Host and bacterial proteins in microvesicles from human 16HBE14o- bronchial epithelial cells infected with Mycobacterium abscessus (1 to 197 of 4537)

Human 16HBE14o- bronchial epithelial cells were exposed to Mycobacterium abscessus for 4 hours and washed to remove extracellular bacteria. The cells were then cultured for 72 hours in vesicle-depleted medium. Microvesicles shed from the cell surface were then collected from the medium by stepwise centrifugation, pelleting at 10,000 x g. Proteins were matched against both human and M. abscessus sequences, so bacterial proteins carried in or alongside the vesicles can be seen.

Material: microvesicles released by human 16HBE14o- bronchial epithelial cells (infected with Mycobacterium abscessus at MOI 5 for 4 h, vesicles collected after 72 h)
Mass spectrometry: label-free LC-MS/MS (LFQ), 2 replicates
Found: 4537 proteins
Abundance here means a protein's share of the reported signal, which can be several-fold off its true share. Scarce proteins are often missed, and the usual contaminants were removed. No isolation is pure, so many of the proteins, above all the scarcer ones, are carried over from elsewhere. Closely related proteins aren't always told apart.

CTNNB1 (Catenin beta-1) from Homo sapiens	5.1%, known location: cytoplasm and nucleus
ACTG1 (Actin, cytoplasmic 2) from Homo sapiens	3.3%, known location: cytoplasm and cytoskeleton
groEL (Chaperonin GroEL) from Mycobacteroides abscessus	1.4%
groES (Co-chaperonin GroES) from Mycobacteroides abscessus	1.1%
EEF1A1/EEF1A1P5 (Elongation factor 1-alpha 1) from Homo sapiens	0.98%, known location: cytoplasm and nucleus
GAPDH (Glyceraldehyde-3-phosphate dehydrogenase) from Homo sapiens	0.98%, known location: cytoplasm and cytosol
ACTC1/ACTG2/ACTA1/… (Actin, alpha cardiac muscle 1) from Homo sapiens	0.88%, known location: cytoplasm and cytoskeleton
H2BC13/H2BC14/H2BC15/… (Histone H2B type 1-L) from Homo sapiens	0.73%, known location: nucleus and chromosome
H4C1 (Histone H4) from Homo sapiens	0.72%, known location: nucleus and chromosome
tuf (Elongation factor Tu) from Mycobacteroides abscessus	0.63%, known location: cytoplasm
MAB_3292c (DNA-binding protein HupB) from Mycobacteroides abscessus	0.61%
TUBA1B (Tubulin alpha-1B chain) from Homo sapiens	0.59%, known location: cytoplasm and cytoskeleton
MAB_0487 (Probable cold shock protein A) from Mycobacteroides abscessus	0.58%
ARHGEF2 (Rho guanine nucleotide exchange factor 2) from Homo sapiens	0.57%, known location: cytoplasm and cytoskeleton
acpP (Acyl carrier protein) from Mycobacteroides abscessus	0.55%
KRT8 (Keratin, type II cytoskeletal 8) from Homo sapiens	0.52%, known location: cytoplasm and nucleus
KRT18 (Keratin, type I cytoskeletal 18) from Homo sapiens	0.51%, known location: nucleus and cytoplasm
ANXA2/ANXA2P2 (Annexin A2) from Homo sapiens	0.51%, known location: secreted and extracellular space
MAB_2373 (Mannose-specific lectin) from Mycobacteroides abscessus	0.49%
MAB_3467c (18 kDa antigen (HSP 16.7)) from Mycobacteroides abscessus	0.46%
rplL (Large ribosomal subunit protein bL12) from Mycobacteroides abscessus	0.45%
H2AC14/H2AC12/H2AJ/… (Histone H2A type 1-J) from Homo sapiens	0.44%, known location: nucleus and chromosome
H3C15 (Histone H3.2) from Homo sapiens	0.41%, known location: nucleus and chromosome
HSP90AB1 (Heat shock protein HSP 90-beta) from Homo sapiens	0.39%, known location: cytoplasm and melanosome
MAB_2797c (Riboflavin synthase) from Mycobacteroides abscessus	0.39%
MAB_2824c (Integration host factor) from Mycobacteroides abscessus	0.38%
CFL1 (Cofilin-1) from Homo sapiens	0.36%, known location: nucleus and cytoplasm
TUBB4B (Tubulin beta-4B chain) from Homo sapiens	0.35%, known location: cytoplasm and cytoskeleton
MAB_1330 (L-glutamate gamma-semialdehyde dehydrogenase) from Mycobacteroides abscessus	0.35%
PFN1 (Profilin-1) from Homo sapiens	0.35%, known location: cytoplasm and cytoskeleton
TUBB8 (Tubulin beta-8 chain) from Homo sapiens	0.33%, known location: cytoplasm and cytoskeleton
SEPTIN9 (Septin-9) from Homo sapiens	0.29%, known location: cytoplasm and cytoskeleton
PKM (Pyruvate kinase PKM) from Homo sapiens	0.29%, known location: cytoplasm and nucleus
TUBB (Tubulin beta chain) from Homo sapiens	0.28%, known location: cytoplasm and cytoskeleton
TUBB2B (Tubulin beta-2B chain) from Homo sapiens	0.28%, known location: cytoplasm and cytoskeleton
YWHAE (14-3-3 protein epsilon) from Homo sapiens	0.26%, known location: nucleus and cytoplasm
S100A11 (Protein S100-A11) from Homo sapiens	0.25%, known location: cytoplasm and nucleus
HSP90B1 (Endoplasmin) from Homo sapiens	0.25%, known location: endoplasmic reticulum and sarcoplasmic reticulum lumen
MAB_1178c (Protein PS1) from Mycobacteroides abscessus	0.25%
S100A6 (Protein S100-A6) from Homo sapiens	0.24%, known location: nucleus and cytoplasm
HSPA5 (Endoplasmic reticulum chaperone BiP) from Homo sapiens	0.23%, known location: endoplasmic reticulum and melanosome
dnaK (Chaperone protein DnaK) from Mycobacteroides abscessus	0.23%
KRT19 (Keratin, type I cytoskeletal 19) from Homo sapiens	0.23%
NPM1 (Nucleophosmin) from Homo sapiens	0.22%, known location: nucleus and nucleolus
sucD (Succinate--CoA ligase [ADP-forming] subunit alpha) from Mycobacteroides abscessus	0.21%
MAB_3100 (Alanine dehydrogenase) from Mycobacteroides abscessus	0.21%
MAB_2017 (Cell wall synthesis protein Wag31) from Mycobacteroides abscessus	0.21%
MAB_3753c (ESAT-6-like protein) from Mycobacteroides abscessus	0.2%
MAB_0115c (Nucleoid-associated protein EspR) from Mycobacteroides abscessus	0.2%
MAB_3754c (ESAT-6-like protein) from Mycobacteroides abscessus	0.2%
PRDX1 (Peroxiredoxin-1) from Homo sapiens	0.2%, known location: cytoplasm and melanosome
ANXA1 (Annexin A1) from Homo sapiens	0.2%, known location: nucleus and cytoplasm
ENO1 (Alpha-enolase) from Homo sapiens	0.2%, known location: cytoplasm and cell membrane
TPI1 (Triosephosphate isomerase) from Homo sapiens	0.2%, known location: cytoplasm
PPIA (Peptidyl-prolyl cis-trans isomerase A) from Homo sapiens	0.19%, known location: cytoplasm and secreted
MAB_2779c (Glyceraldehyde-3-phosphate dehydrogenase) from Mycobacteroides abscessus	0.19%
HSPD1 (60 kDa heat shock protein, mitochondrial) from Homo sapiens	0.18%, known location: mitochondrion
LDHB (L-lactate dehydrogenase B chain) from Homo sapiens	0.18%, known location: cytoplasm and mitochondrion
MAB_0177 (Antigen 85-A/B/C) from Mycobacteroides abscessus	0.18%
HSPA8 (Heat shock cognate 71 kDa protein) from Homo sapiens	0.18%, known location: cytoplasm and melanosome
atpA (ATP synthase subunit alpha) from Mycobacteroides abscessus	0.17%, known location: cell membrane
MAB_0410c (Probable anion transporter ATPase) from Mycobacteroides abscessus	0.17%
RPS27A/UBC (Ubiquitin-ribosomal protein eS31 fusion protein) from Homo sapiens	0.17%, known location: cytoplasm and nucleus
ALDOA (Fructose-bisphosphate aldolase A) from Homo sapiens	0.16%, known location: cytoplasm and myofibril
SUPT16H (FACT complex subunit SPT16) from Homo sapiens	0.16%, known location: nucleus and chromosome
MYL6 (Myosin light chain 6) from Homo sapiens	0.16%
SFN (14-3-3 protein sigma) from Homo sapiens	0.16%, known location: cytoplasm and nucleus
atpD (ATP synthase subunit beta) from Mycobacteroides abscessus	0.15%
CALM3/CALM2/CALM1 (Calmodulin-3) from Homo sapiens	0.15%, known location: cytoplasm and cytoskeleton
S100A10 (Protein S100-A10) from Homo sapiens	0.15%
MAB_3649 (aldehyde dehydrogenase (NAD(+))) from Mycobacteroides abscessus	0.14%
GSTP1 (Glutathione S-transferase P) from Homo sapiens	0.14%, known location: cytoplasm and mitochondrion
mpa (Proteasome-associated ATPase) from Mycobacteroides abscessus	0.14%
HLA-A (HLA class I histocompatibility antigen, A alpha chain) from Homo sapiens	0.14%, known location: cell membrane and endoplasmic reticulum
SLC25A6 (ADP/ATP translocase 3) from Homo sapiens	0.14%, known location: mitochondrion and membrane
rpsK (Small ribosomal subunit protein uS11) from Mycobacteroides abscessus	0.14%
H1-4 (Histone H1.4) from Homo sapiens	0.14%, known location: nucleus and chromosome
RAB1A (Ras-related protein Rab-1A) from Homo sapiens	0.14%, known location: Golgi and endoplasmic reticulum
RAB11FIP1 (Rab11 family-interacting protein 1) from Homo sapiens	0.14%, known location: recycling endosome and cytoplasmic vesicle
HNRNPA2B1 (Heterogeneous nuclear ribonucleoproteins A2/B1) from Homo sapiens	0.14%, known location: nucleus and nucleoplasm
MAB_2312 (UspA domain-containing protein) from Mycobacteroides abscessus	0.13%
HSP90AA1 (Heat shock protein HSP 90-alpha) from Homo sapiens	0.13%, known location: nucleus and cytoplasm
MAB_4203 (Aldehyde dehydrogenase) from Mycobacteroides abscessus	0.13%
RAB6A (Ras-related protein Rab-6A) from Homo sapiens	0.13%, known location: Golgi and cytoplasmic vesicle
MAB_3363c (Electron transfer flavoprotein subunit beta) from Mycobacteroides abscessus	0.13%
greA (Transcription elongation factor GreA) from Mycobacteroides abscessus	0.13%
RPLP2 (Large ribosomal subunit protein P2) from Homo sapiens	0.12%
MAB_3362c (Electron transfer flavoprotein alpha-subunit FixB) from Mycobacteroides abscessus	0.12%
YWHAZ (14-3-3 protein zeta/delta) from Homo sapiens	0.12%, known location: cytoplasm and melanosome
EEF1G (Elongation factor 1-gamma) from Homo sapiens	0.12%
MAB_1602 (DUF937 domain-containing protein) from Mycobacteroides abscessus	0.11%
MOB4 (MOB-like protein phocein) from Homo sapiens	0.11%, known location: cytoplasm and perinuclear region
MAB_0368 (Short-chain dehydrogenase/reductas) from Mycobacteroides abscessus	0.11%
RAN (GTP-binding nuclear protein Ran) from Homo sapiens	0.11%, known location: nucleus and cytoplasm
LDHA (L-lactate dehydrogenase A chain) from Homo sapiens	0.11%, known location: cytoplasm
CANX (Calnexin) from Homo sapiens	0.11%, known location: endoplasmic reticulum and mitochondrion
rpsI (Small ribosomal subunit protein uS9) from Mycobacteroides abscessus	0.11%
MAB_3643 (Biotin-dependent acyl-coenzyme A carboxylase alpha3 subunit) from Mycobacteroides abscessus	0.11%
MYH9 (Myosin-9) from Homo sapiens	0.11%, known location: cytoplasm and cytoskeleton
EEF1D (Elongation factor 1-delta) from Homo sapiens	0.11%, known location: nucleus
MAB_0176 (Antigen 85-A) from Mycobacteroides abscessus	0.11%
HNRNPK (Heterogeneous nuclear ribonucleoprotein K) from Homo sapiens	0.11%, known location: cytoplasm and nucleus
rpoA (DNA-directed RNA polymerase subunit alpha) from Mycobacteroides abscessus	0.11%
RPL23 (Large ribosomal subunit protein uL14) from Homo sapiens	0.11%, known location: cytoplasm
sucC (Succinate--CoA ligase [ADP-forming] subunit beta) from Mycobacteroides abscessus	0.1%
EZR (Ezrin) from Homo sapiens	0.1%, known location: apical cell membrane and cell projection
tsf (Elongation factor Ts) from Mycobacteroides abscessus	0.1%, known location: cytoplasm
H1-5 (Histone H1.5) from Homo sapiens	0.1%, known location: nucleus and chromosome
rplY (Large ribosomal subunit protein bL25) from Mycobacteroides abscessus	0.099%
RPLP1 (Large ribosomal subunit protein P1) from Homo sapiens	0.099%
MAB_1192c (Probable acyl-CoA thiolase) from Mycobacteroides abscessus	0.098%
RPS3A (Small ribosomal subunit protein eS1) from Homo sapiens	0.098%, known location: cytoplasm and nucleus
RPSA/RPSA2 (Small ribosomal subunit protein uS2) from Homo sapiens	0.098%, known location: cell membrane and cytoplasm
RPS4X (Small ribosomal subunit protein eS4, X isoform) from Homo sapiens	0.097%, known location: cytoplasm and nucleus
MAB_3217 (CsbD-like domain-containing protein) from Mycobacteroides abscessus	0.096%
TXN (Thioredoxin) from Homo sapiens	0.096%, known location: nucleus and cytoplasm
RSL1D1 (Ribosomal L1 domain-containing protein 1) from Homo sapiens	0.096%, known location: nucleus and nucleolus
RPL7 (Large ribosomal subunit protein uL30) from Homo sapiens	0.095%, known location: cytoplasm
RPL11 (Large ribosomal subunit protein uL5) from Homo sapiens	0.095%, known location: nucleus and nucleolus
rpsD (Small ribosomal subunit protein uS4) from Mycobacteroides abscessus	0.093%
CDC42 (Cell division control protein 42 homolog) from Homo sapiens	0.093%, known location: cell membrane and cytoplasm
EIF4A1 (Eukaryotic initiation factor 4A-I) from Homo sapiens	0.092%, known location: cytoplasm and perinuclear region
HSPE1 (10 kDa heat shock protein, mitochondrial) from Homo sapiens	0.091%, known location: mitochondrion
PDIA3 (Protein disulfide-isomerase A3) from Homo sapiens	0.09%, known location: endoplasmic reticulum and melanosome
RPL18 (Large ribosomal subunit protein eL18) from Homo sapiens	0.09%, known location: cytoplasm and cytosol
HNRNPC (Heterogeneous nuclear ribonucleoprotein C) from Homo sapiens	0.089%
RPL22 (Large ribosomal subunit protein eL22) from Homo sapiens	0.089%, known location: cytoplasm
rplR (Large ribosomal subunit protein uL18) from Mycobacteroides abscessus	0.088%
MAB_0118c (Superoxide dismutase) from Mycobacteroides abscessus	0.088%
RPL18A (Large ribosomal subunit protein eL20) from Homo sapiens	0.087%, known location: cytoplasm
EEF1B2 (Elongation factor 1-beta) from Homo sapiens	0.087%
MAB_3897c (MaoC-like domain-containing protein) from Mycobacteroides abscessus	0.087%
rpsJ (Small ribosomal subunit protein uS10) from Mycobacteroides abscessus	0.086%
fusA (Elongation factor G) from Mycobacteroides abscessus	0.086%, known location: cytoplasm
MAB_4608 (3-oxoacyl-[acyl-carrier-protein] synthase 1 KasA) from Mycobacteroides abscessus	0.085%
lprG (Lipoarabinomannan carrier protein LprG) from Mycobacteroides abscessus	0.085%, known location: cell inner membrane
RPL8 (Large ribosomal subunit protein uL2) from Homo sapiens	0.084%, known location: cytoplasm
RPS8 (Small ribosomal subunit protein eS8) from Homo sapiens	0.084%, known location: cytoplasm and membrane
YWHAB (14-3-3 protein beta/alpha) from Homo sapiens	0.084%, known location: cytoplasm and melanosome
NME2/NME2P1 (Nucleoside diphosphate kinase B) from Homo sapiens	0.083%, known location: cytoplasm and cell projection
MAB_0545 (Nucleoid-associated protein Lsr2) from Mycobacteroides abscessus	0.083%
RPS3 (Small ribosomal subunit protein uS3) from Homo sapiens	0.083%, known location: cytoplasm and nucleus
rplU (Large ribosomal subunit protein bL21) from Mycobacteroides abscessus	0.082%
RPS2 (Small ribosomal subunit protein uS5) from Homo sapiens	0.082%, known location: cytoplasm and nucleus
B2M (Beta-2-microglobulin) from Homo sapiens	0.082%, known location: secreted and cell surface
RPL12 (Large ribosomal subunit protein uL11) from Homo sapiens	0.08%, known location: cytoplasm
rplV (Large ribosomal subunit protein uL22) from Mycobacteroides abscessus	0.08%
HNRNPA1/HNRNPA1L3/HNRNPA1L2 (Heterogeneous nuclear ribonucleoprotein A1) from Homo sapiens	0.08%, known location: nucleus and cytoplasm
RPL14 (Large ribosomal subunit protein eL14) from Homo sapiens	0.079%, known location: cytoplasm
rpsE (Small ribosomal subunit protein uS5) from Mycobacteroides abscessus	0.079%
TACSTD2 (Tumor-associated calcium signal transducer 2) from Homo sapiens	0.078%, known location: membrane
RPL27A (Large ribosomal subunit protein uL15) from Homo sapiens	0.078%, known location: cytoplasm
RPS26/RPS26P11 (Small ribosomal subunit protein eS26) from Homo sapiens	0.078%, known location: cytoplasm and cytosol
RPL4 (Large ribosomal subunit protein uL4) from Homo sapiens	0.078%, known location: cytoplasm
rpsT (Small ribosomal subunit protein bS20) from Mycobacteroides abscessus	0.078%
VDAC1 (Non-selective voltage-gated ion channel VDAC1) from Homo sapiens	0.078%, known location: mitochondrion and cell membrane
BIN1 (Myc box-dependent-interacting protein 1) from Homo sapiens	0.077%, known location: nucleus and cytoplasm
rplX (Large ribosomal subunit protein uL24) from Mycobacteroides abscessus	0.077%
HSPA1B/HSPA1A (Heat shock 70 kDa protein 1B) from Homo sapiens	0.077%, known location: cytoplasm and cytoskeleton
ATP5F1B (ATP synthase F(1) complex subunit beta, mitochondrial) from Homo sapiens	0.077%, known location: mitochondrion
CD9 (CD9 antigen) from Homo sapiens	0.076%, known location: cell membrane and membrane
RPL28 (Large ribosomal subunit protein eL28) from Homo sapiens	0.076%, known location: cytoplasm
RPS12 (Small ribosomal subunit protein eS12) from Homo sapiens	0.076%, known location: cytoplasm and nucleus
SYNE2 (Nesprin-2) from Homo sapiens	0.075%, known location: nucleus and sarcoplasmic reticulum membrane
RPL6 (Large ribosomal subunit protein eL6) from Homo sapiens	0.075%, known location: cytoplasm and cytosol
TGM2 (Protein-glutamine gamma-glutamyltransferase 2) from Homo sapiens	0.075%, known location: cytoplasm and cytosol
fumC (Fumarate hydratase class II) from Mycobacteroides abscessus	0.075%
ilvC (Ketol-acid reductoisomerase (NADP(+))) from Mycobacteroides abscessus	0.075%
CLIC1 (Chloride intracellular channel protein 1) from Homo sapiens	0.075%, known location: nucleus and cytoplasm
MAB_1350 (DUF3117 domain-containing protein) from Mycobacteroides abscessus	0.075%
MAB_4095c (Isocitrate lyase) from Mycobacteroides abscessus	0.075%
MAB_0416c (CRP-like cAMP-activated global transcriptional regulator) from Mycobacteroides abscessus	0.075%
EEF1A2 (Elongation factor 1-alpha 2) from Homo sapiens	0.075%, known location: endoplasmic reticulum
rplJ (Large ribosomal subunit protein uL10) from Mycobacteroides abscessus	0.075%
ACTN4 (Alpha-actinin-4) from Homo sapiens	0.074%, known location: nucleus and cytoplasm
RPS16 (Small ribosomal subunit protein uS9) from Homo sapiens	0.074%, known location: cytoplasm and nucleus
PGK1 (Phosphoglycerate kinase 1) from Homo sapiens	0.073%, known location: cytoplasm and cytosol
rplA (Large ribosomal subunit protein uL1) from Mycobacteroides abscessus	0.073%
rpsG (Small ribosomal subunit protein uS7) from Mycobacteroides abscessus	0.073%
RPS18 (Small ribosomal subunit protein uS13) from Homo sapiens	0.073%, known location: cytoplasm
FLNB (Filamin-B) from Homo sapiens	0.073%, known location: cytoplasm and cell cortex
RPL13A/RPL13AP3 (Large ribosomal subunit protein uL13) from Homo sapiens	0.072%, known location: cytoplasm
rplP (Large ribosomal subunit protein uL16) from Mycobacteroides abscessus	0.072%
RPL7A (Large ribosomal subunit protein eL8) from Homo sapiens	0.072%, known location: cytoplasm
EEF2 (Elongation factor 2) from Homo sapiens	0.072%, known location: cytoplasm and nucleus
RPS9 (Small ribosomal subunit protein uS4) from Homo sapiens	0.072%, known location: cytoplasm and nucleus
PCBP1 (Poly(rC)-binding protein 1) from Homo sapiens	0.072%, known location: nucleus and cytoplasm
RPS6 (Small ribosomal subunit protein eS6) from Homo sapiens	0.072%, known location: cytoplasm and nucleus
EIF5A/EIF5AL1 (Eukaryotic translation initiation factor 5A-1) from Homo sapiens	0.071%, known location: cytoplasm and nucleus
rpsQ (Small ribosomal subunit protein uS17) from Mycobacteroides abscessus	0.071%
CALR (Calreticulin) from Homo sapiens	0.071%, known location: endoplasmic reticulum and cytoplasm
RPL30 (Large ribosomal subunit protein eL30) from Homo sapiens	0.07%, known location: cytoplasm
RPL15 (Large ribosomal subunit protein eL15) from Homo sapiens	0.07%, known location: cytoplasm
rplM (Large ribosomal subunit protein uL13) from Mycobacteroides abscessus	0.07%
RPLP0/RPLP0P6 (Large ribosomal subunit protein uL10) from Homo sapiens	0.069%, known location: nucleus and cytoplasm
RPL24 (Large ribosomal subunit protein eL24) from Homo sapiens	0.069%, known location: cytoplasm
rplC (Large ribosomal subunit protein uL3) from Mycobacteroides abscessus	0.069%

Several M. abscessus proteins rank among the most abundant, notably the chaperones GroEL, GroES and DnaK, the 18 kDa antigen HSP16.7, the nucleoid protein HupB, a cold shock protein and the cell-division protein Wag31. The host side resembles an epithelial vesicle, with actin, tubulins, keratins 8, 18 and 19, histones and annexin A2. Bacterial proteins in a medium-speed pellet could also come from bacterial fragments or bacterial membrane vesicles that sediment with host microvesicles. Values are each protein's share of total measured intensity in the sample, not absolute amounts.